## SiE 20:4

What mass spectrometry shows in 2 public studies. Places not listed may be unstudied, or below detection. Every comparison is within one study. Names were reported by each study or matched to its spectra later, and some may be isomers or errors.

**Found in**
blood serum (Rattus norvegicus); 1 study
blood plasma (Rattus norvegicus); 1 study
kidney (Rattus norvegicus); 1 study
liver (Rattus norvegicus); 1 study